== tRNA (guanine(37)-N(1))-methyltransferase (trm5) in Schizosaccharomyces pombe ==

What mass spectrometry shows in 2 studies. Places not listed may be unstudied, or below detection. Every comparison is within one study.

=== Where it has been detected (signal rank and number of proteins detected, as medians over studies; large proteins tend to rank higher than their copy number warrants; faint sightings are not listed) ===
- cultured cells; #1900 of 3600 (1 study)

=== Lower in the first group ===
- phosphate-free medium for 12 h vs before starvation [Schizosaccharomyces pombe whole-cell lysates]: 1.4x
- phosphate-free medium for 24 h vs before starvation [Schizosaccharomyces pombe whole-cell lysates]: 1.6x